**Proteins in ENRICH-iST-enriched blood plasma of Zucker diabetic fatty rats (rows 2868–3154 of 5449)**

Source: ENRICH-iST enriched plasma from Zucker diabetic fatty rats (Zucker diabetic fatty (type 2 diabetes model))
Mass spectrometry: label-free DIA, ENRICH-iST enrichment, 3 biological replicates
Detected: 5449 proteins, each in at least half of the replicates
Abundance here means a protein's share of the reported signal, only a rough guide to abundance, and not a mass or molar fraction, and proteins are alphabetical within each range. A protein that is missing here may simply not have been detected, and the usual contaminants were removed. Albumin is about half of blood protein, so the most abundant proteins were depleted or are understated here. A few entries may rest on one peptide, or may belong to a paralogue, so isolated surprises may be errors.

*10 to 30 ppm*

| Gene name | Description |
| --- | --- |
| AABR07044388.2 | Tenascin XB |
| Abcb7 | Iron-sulfur clusters transporter ABCB7, mitochondrial |
| AC118772.1 | Uncharacterized protein |
| Acy1a | Aminoacylase-1A |
| Adamdec1 | ADAM-like, decysin 1 |
| Adpgk | ADP-dependent glucokinase |
| Agr3 | Anterior gradient 3, protein disulphide isomerase family member |
| Aldh7a1 | Alpha-aminoadipic semialdehyde dehydrogenase |
| Ankrd27 | Ankyrin repeat domain 27 |
| Anp32a | Acidic leucine-rich nuclear phosphoprotein 32 family member A |
| Ascc2 | Activating signal cointegrator 1 complex subunit 2 |
| Atf6b | Activating transcription factor 6 beta |
| Atg9a | Autophagy-related protein 9A |
| Atp1b1 | Sodium/potassium-transporting ATPase subunit beta-1 |
| Bdh1 | D-beta-hydroxybutyrate dehydrogenase, mitochondrial |
| Becn1 | Beclin-1 |
| Ccdc28a | Coiled-coil domain containing 28A |
| Ccny | Cyclin Y |
| Cd34 | CD34 molecule |
| Cdk5 | Cyclin-dependent kinase 5 |
| Ciao2b | Cytosolic iron-sulfur assembly component 2B |
| Ckmt1 | Creatine kinase U-type, mitochondrial |
| Col2a1 | Collagen alpha-1(II) chain |
| Copg2 | Coatomer subunit gamma-2 |
| D2hgdh | D-2-hydroxyglutarate dehydrogenase, mitochondrial |
| Dap3 | Death associated protein 3 |
| Dcp1a | 5'-(N(7)-methylguanosine 5'-triphospho)-[mRNA] hydrolase |
| Dctn3 | Dynactin subunit 3 |
| Dctn4 | Dynactin subunit 4 |
| Dnajb6 | DnaJ homolog subfamily B member 6 |
| Dnajc11 | DnaJ heat shock protein family (Hsp40) member C11 |
| Edc3 | Enhancer of mRNA-decapping protein 3 |
| Eefsec | Eukaryotic elongation factor, selenocysteine-tRNA-specific |
| ENSRNOG00000063193 | Ig-like domain-containing protein |
| Epb41l3 | Erythrocyte membrane protein band 4.1-like 3 |
| Fam174a | Membrane protein FAM174A |
| Fdxr | NADPH:adrenodoxin oxidoreductase, mitochondrial |
| Fer | Tyrosine-protein kinase Fer |
| Fkbp8 | Peptidyl-prolyl cis-trans isomerase FKBP8 |
| Frmd4b | FERM domain containing 4B |
| Fus | FUS RNA binding protein |
| Gale | UDP-glucose 4-epimerase |
| Gapdhs | Glyceraldehyde-3-phosphate dehydrogenase, testis-specific |
| Gask1b | Golgi-associated kinase 1B |
| Gcnt1 | Glucosaminyl (N-acetyl) transferase 1 |
| Ggps1 | Geranylgeranyl pyrophosphate synthase |
| Glipr1 | GLI pathogenesis-related 1 |
| Gosr1 | Golgi SNAP receptor complex member 1 |
| Gpr37 | Prosaposin receptor GPR37 |
| Gripap1 | GRIP1-associated protein 1 |
| Guk1 | guanylate kinase |
| Hdhd5 | Haloacid dehalogenase like hydrolase domain containing 5 |
| Hnrnpa3 | Heterogeneous nuclear ribonucleoprotein A3 |
| Idh1 | Isocitrate dehydrogenase [NADP] cytoplasmic |
| Ikbkb | Inhibitor of nuclear factor kappa-B kinase subunit beta |
| Il6st | Interleukin-6 receptor subunit beta |
| Inppl1 | Phosphatidylinositol 3,4,5-trisphosphate 5-phosphatase 2 |
| Isyna1 | Inositol-3-phosphate synthase 1 |
| Large1 | LARGE xylosyl- and glucuronyltransferase 1 |
| Limd1 | LIM domain-containing protein 1 |
| Lrrc20 | Leucine rich repeat containing 20 |
| Lrrc8a | Volume-regulated anion channel subunit LRRC8A |
| Lsm8 | U6 snRNA-associated Sm-like protein LSm8 |
| Man1b1 | Endoplasmic reticulum mannosyl-oligosaccharide 1,2-alpha-mannosidase |
| Mecr | Enoyl-[acyl-carrier-protein] reductase, mitochondrial |
| Mgat1 | Alpha-1,3-mannosyl-glycoprotein 2-beta-N-acetylglucosaminyltransferase |
| Mmp28 | Matrix metallopeptidase 28 |
| Mtmr2 | Phosphatidylinositol-3,5-bisphosphate 3-phosphatase |
| Naglu | N-acetyl-alpha-glucosaminidase |
| Ndufs2 | NADH dehydrogenase [ubiquinone] iron-sulfur protein 2, mitochondrial |
| Neo1 | Neogenin |
| Neu1 | Sialidase-1 |
| Nrp2 | Neuropilin-2 |
| Nub1 | Negative regulator of ubiquitin-like proteins 1 |
| Nup93 | Nuclear pore complex protein Nup93 |
| Odr4 | Protein odr-4 homolog |
| Pag1 | Phosphoprotein associated with glycosphingolipid-enriched microdomains 1 |
| Paqr4 | Progestin and adipoQ receptor family member 4 |
| Pfkfb3 | 6-phosphofructo-2-kinase/fructose-2,6-bisphosphatase 3 |
| Phka2 | Phosphorylase b kinase regulatory subunit |
| Pld3 | 5'-3' exonuclease PLD3 |
| Ppfia4 | Liprin-alpha-4 |
| Ppp2r5e | Serine/threonine-protein phosphatase 2A 56 kDa regulatory subunit |
| Psmb2 | Proteasome subunit beta type-2 |
| Pygb | Glycogen phosphorylase, brain form |
| Rab9a | Ras-related protein Rab-9A |
| Retreg3 | Fam134c protein |
| Rnf13 | E3 ubiquitin-protein ligase RNF13 |
| Rpl19 | Large ribosomal subunit protein eL19 |
| Rpl5 | Large ribosomal subunit protein uL18 |
| Rps11 | Small ribosomal subunit protein uS17 |
| Rusf1 | RUS family member 1 |
| Scamp4 | Secretory carrier-associated membrane protein 4 |
| Sdf2 | Stromal cell derived factor 2 |
| Sec24c | SEC24 homolog C, COPII coat complex component |
| Sema4b | Semaphorin 4B |
| Sh3yl1 | SH3 domain-containing YSC84-like protein 1 |
| Sirt2 | NAD-dependent protein deacetylase sirtuin-2 |
| Slamf6 | SLAM family member 6 |
| Slc20a2 | Sodium-dependent phosphate transporter 2 |
| Smim5 | Small integral membrane protein 5 |
| Snapin | SNARE-associated protein Snapin |
| Snx19 | Sorting nexin 19 |
| Snx4 | Sorting nexin 4 |
| Snx9 | Sorting nexin 9 |
| Sphk2 | Sphingosine kinase 2 |
| Spta1 | Spectrin, alpha, erythrocytic 1 |
| Tal1 | TAL bHLH transcription factor 1, erythroid differentiation factor |
| Timm22 | Mitochondrial import inner membrane translocase subunit Tim22 |
| Timm8a | Mitochondrial import inner membrane translocase subunit Tim8 A |
| Tlr13 | Toll-like receptor 13 |
| Tmem160 | Transmembrane protein 160 |
| Tmem165 | Putative divalent cation/proton antiporter TMEM165 |
| Tnfsf14 | TNF superfamily member 14 |
| Ttc1 | Tetratricopeptide repeat domain 1 |
| Tubb2b | Tubulin beta-2B chain |
| Ube2z | Ubiquitin-conjugating enzyme E2 Z |
| Ublcp1 | Ubiquitin-like domain-containing CTD phosphatase 1 |
| Uri1 | URI1, prefoldin-like chaperone |
| Vegfc | Vascular endothelial growth factor C |
| Vps36 | Vacuolar protein-sorting-associated protein 36 |
| Washc1 | WASH complex subunit 1 |
| Wdfy1 | WD repeat and FYVE domain containing 1 |
| Wdr37 | WD repeat domain 37 |
| Xrn1 | 5'-3' exoribonuclease 1 |
| Xylb | Xylulose kinase |

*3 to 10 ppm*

| Gene | Protein name |
| --- | --- |
| AABR07044397.1 | Ig-like domain-containing protein |
| AABR07060971.1 | Ig-like domain-containing protein |
| Acot7 | Cytosolic acyl coenzyme A thioester hydrolase |
| Actg2 | Actin, gamma-enteric smooth muscle |
| Ada | Adenosine deaminase |
| Adam15 | Disintegrin and metalloproteinase domain-containing protein 15 |
| Alkbh3 | Alpha-ketoglutarate-dependent dioxygenase alkB homolog 3 |
| Amdhd2 | N-acetylglucosamine-6-phosphate deacetylase |
| Angptl6 | Angiopoietin-like 6 |
| Anpep | Aminopeptidase N |
| Ap1g1 | AP-1 complex subunit gamma |
| Ap2a2 | AP-2 complex subunit alpha-2 |
| Araf | Serine/threonine-protein kinase A-Raf |
| Arhgap21 | Rho GTPase activating protein 21 |
| Arhgap28 | Rho GTPase activating protein 28 |
| Arih1 | RBR-type E3 ubiquitin transferase |
| Arpin | Arpin |
| Arsa | Arylsulfatase A |
| Atp6v1g1 | V-type proton ATPase subunit G |
| Aven | Apoptosis and caspase activation inhibitor |
| Banf1 | Barrier-to-autointegration factor |
| Borcs5 | BLOC-1-related complex subunit 5 |
| C1galt1c1 | C1GALT1-specific chaperone 1 |
| C1qtnf3 | C1q and TNF related 3 |
| Camk1 | Calcium/calmodulin-dependent protein kinase type 1 |
| Capn7 | Calpain 7 |
| Casp7 | Caspase 7 |
| Ccl2 | C-C motif chemokine 2 |
| Cdc42ep4 | CDC42 effector protein 4 |
| Cdh11 | Cadherin 11 |
| Chad | Chondroadherin |
| Ckm | Creatine kinase M-type |
| Cnot1 | CCR4-NOT transcription complex, subunit 1 |
| Col5a1 | Collagen alpha-1(V) chain |
| Col6a4 | Collagen, type VI, alpha 4 |
| Commd3 | COMM domain-containing protein 3 |
| Commd7 | COMM domain containing 7 |
| Coq9 | Ubiquinone biosynthesis protein COQ9, mitochondrial |
| Ctdsp1 | protein-serine/threonine phosphatase |
| Cybrd1 | Plasma membrane ascorbate-dependent reductase CYBRD1 |
| Dennd6a | DENN domain containing 6A |
| Dguok | Deoxyguanosine kinase |
| Dnajc19 | DnaJ heat shock protein family (Hsp40) member C19 |
| Dpp4 | Dipeptidyl peptidase 4 |
| Eln | Elastin |
| Eloc | Elongin-C |
| Emc6 | ER membrane protein complex subunit 6 |
| ENSRNOG00000063277 | Ig-like domain-containing protein |
| ENSRNOG00000070729 | Ig-like domain-containing protein |
| Epb41l2 | Erythrocyte membrane protein band 4.1-like 2 |
| Epg5 | Ectopic P-granules autophagy protein 5 homolog |
| Ephb4 | receptor protein-tyrosine kinase |
| Ero1a | ERO1-like protein alpha |
| Evl | Ena/VASP-like protein |
| Fhit | Bis(5'-adenosyl)-triphosphatase |
| Fmc1 | Protein FMC1 homolog |
| Gatd1 | Glutamine amidotransferase like class 1 domain containing 1 |
| Glmp | Glycosylated lysosomal membrane protein |
| Gss | Glutathione synthetase |
| Gstm2 | Glutathione S-transferase Mu 2 |
| Haus6 | Family with sequence similarity 29, member A |
| Hdac6 | Histone deacetylase 6 |
| Hpd | 4-hydroxyphenylpyruvate dioxygenase |
| Iba57 | Iron-sulfur cluster assembly factor IBA57 |
| Igfbp1 | Insulin-like growth factor-binding protein 1 |
| Il3ra | Interleukin 3 receptor subunit alpha |
| Impdh1 | Inosine-5'-monophosphate dehydrogenase 1 |
| Inhbb | Inhibin beta B chain |
| Ireb2 | Iron-responsive element-binding protein 2 |
| Isoc1 | Isochorismatase domain-containing protein 1 |
| Itgb1bp1 | Integrin subunit beta 1 binding protein 1 |
| Katnal1 | Katanin p60 ATPase-containing subunit A-like 1 |
| Kcna2 | Potassium voltage-gated channel subfamily A member 2 |
| Kif21a | Kinesin family member 21A |
| Kif9 | StAR-related lipid transfer domain containing 9 |
| Loxl3 | Lysyl oxidase homolog |
| Lxn | Latexin |
| Ly6c | Ly6-C antigen |
| Mad2l1bp | MAD2L1 binding protein |
| Manbal | Mannosidase beta like |
| Map3k5 | mitogen-activated protein kinase kinase kinase |
| Map7 | Microtubule-associated protein 7 |
| Marcks | Myristoylated alanine-rich C-kinase substrate |
| Mark3 | MAP/microtubule affinity-regulating kinase 3 |
| Me1 | NADP-dependent malic enzyme |
| Mmgt1 | ER membrane protein complex subunit 5 |
| Mmp3 | Stromelysin-1 |
| Mpi | Mannose-6-phosphate isomerase |
| Mrps27 | Mitochondrial ribosomal protein S27 |
| Mtor | Serine/threonine-protein kinase mTOR |
| Mxra8 | Matrix remodeling-associated protein 8 |
| Mydgf | Myeloid-derived growth factor |
| Naip6 | NLR family, apoptosis inhibitory protein 6 |
| Napepld | N-acyl-phosphatidylethanolamine-hydrolyzing phospholipase D |
| Nbas | NBAS subunit of NRZ tethering complex |
| Ndufs5 | NADH dehydrogenase [ubiquinone] iron-sulfur protein 5 |
| Nek9 | NIMA-related kinase 9 |
| Nherf2 | Na(+)/H(+) exchange regulatory cofactor NHE-RF2 |
| Npc1 | NPC intracellular cholesterol transporter 1 |
| Orai2 | Calcium release-activated calcium modulator 2 protein |
| Otub1 | Ubiquitin thioesterase OTUB1 |
| Pbld | Phenazine biosynthesis-like domain-containing protein |
| Pcyt2 | Ethanolamine-phosphate cytidylyltransferase |
| Pde12 | 2',5'-phosphodiesterase 12 |
| Pdk1 | [Pyruvate dehydrogenase (acetyl-transferring)] kinase isozyme 1, mitochondrial |
| Pdp1 | [Pyruvate dehydrogenase [acetyl-transferring]]-phosphatase 1, mitochondrial |
| Pepd | Xaa-Pro dipeptidase |
| Pgm2 | phosphoglucomutase (alpha-D-glucose-1,6-bisphosphate-dependent) |
| Pgm2l1 | Phosphoglucomutase 2-like 1 |
| Pgp | Glycerol-3-phosphate phosphatase |
| Pik3ap1 | Phosphoinositide-3-kinase adaptor protein 1 |
| Plekho1 | Pleckstrin homology domain-containing family O member 1 |
| Pmvk | Phosphomevalonate kinase |
| Ppp6r3 | Protein phosphatase 6, regulatory subunit 3 |
| Prkacb | cAMP-dependent protein kinase catalytic subunit beta |
| Prss23 | Serine protease 23 |
| Pten | Phosphatidylinositol 3,4,5-trisphosphate 3-phosphatase and dual-specificity protein phosphatase PTEN |
| Pter | N-acetyltaurine hydrolase |
| Rab43 | Ras-related protein Rab-43 |
| Rabep2 | Rab GTPase-binding effector protein 2 |
| Rabgap1l | RAB GTPase activating protein 1-like |
| Rad23a | UV excision repair protein RAD23 |
| Rap1gds1 | Rap1 GTPase-GDP dissociation stimulator 1 |
| Rbm8a | RNA-binding protein 8A |
| Rbx1 | cullin-RING-type E3 NEDD8 transferase |
| Rcc2 | Regulator of chromosome condensation 2 |
| Retsat | All-trans-retinol 13,14-reductase |
| Rpl24 | Large ribosomal subunit protein eL24 |
| Sbf1 | SET binding factor 1 |
| Scfd2 | Sec1 family domain containing 2 |
| Scg2 | Secretogranin-2 |
| Sec23a | Protein transport protein SEC23 |
| Sec23b | Protein transport protein SEC23 |
| Slc27a1 | Long-chain fatty acid transport protein 1 |
| Slc39a10 | Solute carrier family 39 member 10 |
| Slc39a11 | Zinc transporter ZIP11 |
| Slc39a7 | Zinc transporter SLC39A7 |
| Srp72 | Signal recognition particle subunit SRP72 |
| Stam2 | Signal transducing adapter molecule 2 |
| Stat6 | Signal transducer and activator of transcription |
| Stx18 | Syntaxin-18 |
| Stx6 | Syntaxin-6 |
| Sumf1 | Sulfatase modifying factor 1 |
| Sumo1 | Small ubiquitin-related modifier 1 |
| Synj2bp | Synaptojanin-2-binding protein |
| Taok1 | Serine/threonine-protein kinase TAO1 |
| Tbc1d1 | TBC1 domain family member 1 |
| Tbrg4 | FAST kinase domain-containing protein 4 |
| Tirap | Toll/interleukin-1 receptor domain-containing adapter protein |
| Tmpo | Lamina-associated polypeptide 2, isoform beta |
| Tns3 | Tensin 3 |
| Tomm5 | Translocase of outer mitochondrial membrane 5 |
| Tram1 | Translocating chain-associated membrane protein 1 |
| Trappc2l | Trafficking protein particle complex subunit 2-like protein |
| Trappc6b | Trafficking protein particle complex subunit 6B |
| Trpv2 | Transient receptor potential cation channel subfamily V member 2 |
| Use1 | Vesicle transport protein USE1 |
| Vipas39 | Spermatogenesis-defective protein 39 homolog |
| Vps37b | VPS37B subunit of ESCRT-I |
| Vwa5a | von Willebrand factor A domain-containing protein 5A |
| Zfp598 | RING-type E3 ubiquitin transferase |